**CHLRE_15g635600v5 (NAC-A/B domain-containing protein) in Chlamydomonas reinhardtii**

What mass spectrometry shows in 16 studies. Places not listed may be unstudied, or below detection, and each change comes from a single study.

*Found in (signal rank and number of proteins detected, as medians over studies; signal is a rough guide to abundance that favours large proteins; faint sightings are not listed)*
  cultured cells; no. 330 of 2300 (15 studies, middle half 240 to 490)

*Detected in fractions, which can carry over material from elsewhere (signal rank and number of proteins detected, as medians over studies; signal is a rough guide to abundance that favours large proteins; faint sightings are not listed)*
  cultured cells, thylakoids; no. 380 of 2200 (1 study)

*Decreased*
  very low CO2 (24 h) vs high CO2, in wild type [Chlamydomonas reinhardtii CC-4349 cells grown photoautotrophically]: 1.8× (n=6)